== Proteome of human MDA-MB-231 breast cancer cells transfected with control siRNA (rows 1–335 of 4703) ==

MDA-MB-231 is a triple-negative, mesenchymal-like human breast cancer cell line widely used to study metastasis. These cells carried a non-targeting control siRNA and were scraped from the culture plate while still adherent, before any clustering in suspension. Whole-cell lysates were digested and analysed by label-free data-independent acquisition mass spectrometry.

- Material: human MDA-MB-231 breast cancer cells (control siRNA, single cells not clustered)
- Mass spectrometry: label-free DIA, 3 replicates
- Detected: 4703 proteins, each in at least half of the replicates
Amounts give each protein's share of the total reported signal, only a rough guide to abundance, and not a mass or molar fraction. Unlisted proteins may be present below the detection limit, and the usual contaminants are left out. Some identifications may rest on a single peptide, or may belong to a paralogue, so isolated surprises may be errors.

H4C1: 57000 ppm; H2AZ2: 39000 ppm; VIM: 33000 ppm; H2BC12: 26000 ppm; ACTB: 11000 ppm; EEF1A1: 10000 ppm; H3C15: 10000 ppm; H1-2: 9100 ppm; TUBA1C: 8200 ppm; GAPDH: 8000 ppm; UBB: 5600 ppm; HSPA8: 5500 ppm; HNRNPA2B1: 5400 ppm; ANXA2: 5200 ppm; TUBB: 5200 ppm; KRT18: 5100 ppm; AHNAK: 4900 ppm; H1-5: 4600 ppm; NPM1: 4500 ppm; LMNA: 4400 ppm; H2AX: 4300 ppm; HSPE1: 4300 ppm; KRT8: 4300 ppm.
HNRNPC: 4200 ppm; HNRNPA1: 4100 ppm; PFN1: 3800 ppm; LGALS1: 3700 ppm; HSP90AB1: 3600 ppm; PKM: 3500 ppm; ENO1: 3200 ppm; YWHAE: 3100 ppm; SLC25A5: 2900 ppm; RAB1C: 2900 ppm; PPIA: 2800 ppm; HSPD1: 2800 ppm; HSP90B1: 2800 ppm; HNRNPK: 2700 ppm; VDAC1: 2700 ppm; EIF4A1: 2600 ppm; SRSF7: 2500 ppm; HSPA5: 2500 ppm; CANX: 2400 ppm; LDHA: 2300 ppm; RPL27A: 2300 ppm; MDH2: 2300 ppm; RPS16: 2300 ppm.
RTN4: 2300 ppm; RPL4: 2300 ppm; KTN1: 2200 ppm; PRPF8: 2100 ppm; KRT19: 2100 ppm; PHB1: 2000 ppm; ATP5F1A: 2000 ppm; EEF1G: 1900 ppm; HSP90AA1: 1900 ppm; HMGA1: 1900 ppm; CRYZ: 1900 ppm; HNRNPU: 1900 ppm; FTL: 1900 ppm; CTSD: 1800 ppm; ATP5F1B: 1800 ppm; HLA-A: 1800 ppm; DDX39B: 1800 ppm; KRT7: 1800 ppm; DDX5: 1800 ppm; RPL6: 1800 ppm; AKR1C3: 1700 ppm; MACROH2A1: 1700 ppm; CALR: 1700 ppm.
ATP1A1: 1700 ppm; PLEC: 1700 ppm; SLC25A3: 1700 ppm; PPIB: 1700 ppm; PRDX3: 1600 ppm; YWHAZ: 1600 ppm; RPS28: 1600 ppm; HNRNPD: 1600 ppm; SRSF3: 1600 ppm; HLA-C: 1600 ppm; CLIC1: 1600 ppm; P4HB: 1500 ppm; ACTA2: 1500 ppm; RPS25: 1500 ppm; HSPA9: 1500 ppm; ACTN4: 1500 ppm; RPS3: 1500 ppm; RPS18: 1500 ppm; TXN: 1500 ppm; RPL14: 1400 ppm; PDIA3: 1400 ppm; ILF2: 1400 ppm; DHX9: 1400 ppm.
RPS13: 1400 ppm; AHNAK2: 1400 ppm; MSN: 1400 ppm; CLTC: 1300 ppm; RPL13: 1300 ppm; RPLP2: 1300 ppm; LDHB: 1300 ppm; S100A10: 1300 ppm; H2AC20: 1300 ppm; RPS9: 1300 ppm; CFL1: 1300 ppm; RPS2: 1300 ppm; HM13: 1300 ppm; RPL7: 1300 ppm; LRRC59: 1300 ppm; ITGB1: 1300 ppm; SFPQ: 1300 ppm; SLC25A6: 1300 ppm; ATP1B1: 1200 ppm; RPL27: 1200 ppm; VCP: 1200 ppm; RPL12: 1200 ppm; TUBB3: 1200 ppm.
TUBB4A: 1200 ppm; RPS15A: 1200 ppm; RPL31: 1200 ppm; S100A4: 1200 ppm; HNRNPH1: 1200 ppm; PDCD10: 1200 ppm; EEF1D: 1200 ppm; SNRPE: 1200 ppm; PHB2: 1200 ppm; GEMIN4: 1200 ppm; FAU: 1100 ppm; PDIA6: 1100 ppm; POTEF: 1100 ppm; ERP29: 1100 ppm; NCL: 1100 ppm; TUBB6: 1100 ppm; RPL18: 1100 ppm; PRDX1: 1100 ppm; TMEM109: 1100 ppm; EEF1B2: 1100 ppm; HNRNPM: 1100 ppm; PGK1: 1100 ppm; ILF3: 1100 ppm.
ATP5MG: 1100 ppm; GANAB: 1100 ppm; RPSA: 1100 ppm; NME1: 1100 ppm; SERPINH1: 1000 ppm; ANXA5: 1000 ppm; CKAP4: 1000 ppm; RPL11: 1000 ppm; PABPC1: 1000 ppm; ARF4: 1000 ppm; S100A6: 1000 ppm; TFRC: 1000 ppm; RPL13A: 1000 ppm; RPS4X: 980 ppm; RAN: 980 ppm; SRSF2: 980 ppm; MT-CO2: 980 ppm; VDAC2: 960 ppm; EEF2: 960 ppm; RPL3: 940 ppm; SRSF1: 930 ppm; RAC1: 930 ppm; PSMB6: 930 ppm.
RPL22: 920 ppm; SRSF4: 920 ppm; LRBA: 910 ppm; HSPA1A: 910 ppm; ANXA1: 900 ppm; H2AC21: 900 ppm; SNRNP70: 890 ppm; RPL23A: 870 ppm; FBL: 870 ppm; RPS10: 870 ppm; SLC2A1: 870 ppm; ARF3: 860 ppm; SLC16A3: 860 ppm; RAB5C: 860 ppm; RPS26: 860 ppm; ALDOA: 850 ppm; GNAI2: 850 ppm; C1QBP: 840 ppm; RPS3A: 840 ppm; DDOST: 840 ppm; PPP2R5D: 840 ppm; RPS14: 830 ppm; FUS: 830 ppm.
TPI1: 820 ppm; POTEKP: 820 ppm; TMPO: 810 ppm; HNRNPR: 810 ppm; RPL23: 810 ppm; SYPL1: 800 ppm; RPS12: 800 ppm; RPL24: 800 ppm; NAP1L1: 800 ppm; RPL7A: 790 ppm; NT5E: 780 ppm; RPS23: 780 ppm; RACK1: 770 ppm; VAPA: 770 ppm; FTH1: 760 ppm; RPS19: 760 ppm; SNRPD3: 760 ppm; SSR4: 760 ppm; RPN1: 750 ppm; RBMX: 750 ppm; LRPPRC: 750 ppm; CDK1: 740 ppm; RPLP0: 740 ppm.
RPL10A: 740 ppm; CAV1: 740 ppm; RPL8: 720 ppm; GOT2: 710 ppm; RALY: 710 ppm; RPL9: 710 ppm; TXNDC5: 700 ppm; PRDX6: 700 ppm; NONO: 700 ppm; COASY: 700 ppm; RPS6: 700 ppm; H1-4: 700 ppm; RAB11B: 690 ppm; MYADM: 690 ppm; MYH9: 690 ppm; COX4I1: 690 ppm; DDX21: 690 ppm; SSR1: 690 ppm; EIF5A: 680 ppm; RPS11: 680 ppm; POTEI: 680 ppm; MATR3: 680 ppm; RPL26: 670 ppm.
COX5A: 660 ppm; APMAP: 660 ppm; TKT: 660 ppm; KHSRP: 660 ppm; SLC1A5: 650 ppm; RAB7A: 650 ppm; RPL19: 650 ppm; KHDRBS1: 650 ppm; CAP1: 650 ppm; PDIA4: 650 ppm; PRKCSH: 650 ppm; TUBA4A: 650 ppm; KPNA2: 640 ppm; VDAC3: 630 ppm; RPS5: 630 ppm; HNRNPA3: 630 ppm; RPL35A: 630 ppm; XRCC6: 630 ppm; STIP1: 620 ppm; TUBA4B: 620 ppm, detected in 2 of 3; SNRPD2: 620 ppm; RPL30: 620 ppm; RPS7: 620 ppm.
SF3B3: 620 ppm; RPS8: 610 ppm; CD44: 610 ppm; RPL35: 600 ppm; PCBP2: 600 ppm; BSG: 590 ppm; ITGA3: 590 ppm; SRSF9: 590 ppm; RPL36: 590 ppm; NME2: 590 ppm; ATP2A2: 580 ppm; RPS20: 580 ppm; RPL17: 580 ppm; TECR: 580 ppm; HNRNPDL: 580 ppm; MAN2C1: 570 ppm; PCBP1: 570 ppm; TOMM40: 570 ppm; RPLP0P6: 570 ppm; VARS1: 570 ppm; ACAT1: 570 ppm; TPM4: 560 ppm; CS: 560 ppm.
RPL38: 560 ppm; VAT1: 550 ppm; RHOA: 550 ppm; FHOD1: 540 ppm; KLC2: 540 ppm; STMN1: 540 ppm; CCT8: 540 ppm; CLPTM1: 540 ppm; TGM2: 540 ppm; SNRPGP15: 530 ppm; HSPB1: 530 ppm; SHMT2: 530 ppm; CALU: 530 ppm; YWHAB: 530 ppm; RPL34: 530 ppm; PTBP1: 520 ppm; MIF: 520 ppm; ANXA6: 520 ppm; RPN2: 520 ppm; TAGLN2: 520 ppm; CALM1: 520 ppm; RPL5: 510 ppm; IMPDH2: 510 ppm.
GNB1: 510 ppm; PRMT1: 510 ppm; SAR1A: 500 ppm; REPS1: 500 ppm; ATP1B3: 500 ppm; LASP1: 500 ppm; SYNCRIP: 500 ppm; MYL6: 500 ppm; ICAM1: 500 ppm; RBMXL1: 500 ppm; PGAM1: 500 ppm; SLC25A24: 500 ppm; RAP1B: 490 ppm; ESYT1: 490 ppm; CYCS: 490 ppm; LAMP2: 490 ppm; CCT4: 490 ppm; RPL10: 490 ppm; RPS21: 490 ppm; TUFM: 490 ppm; EZR: 490 ppm; TMCO1: 490 ppm; DDX3X: 490 ppm.
HSPA2: 490 ppm; TRIM28: 480 ppm; OAT: 480 ppm; PSME1: 480 ppm; RBM39: 470 ppm; SNRPB: 470 ppm; PRDX5: 460 ppm; SNU13: 460 ppm; LAMP1: 460 ppm; HYOU1: 460 ppm; WDR1: 460 ppm; XRCC5: 460 ppm; TMED10: 460 ppm.

Histones, vimentin, actin, tubulin and glycolytic enzymes such as GAPDH, PKM and ENO1 lead the list, as expected for a whole-cell lysate. High vimentin fits the mesenchymal character of this line, and keratins 8 and 18 are also detected. Values are each protein's share of the total measured signal, not absolute amounts.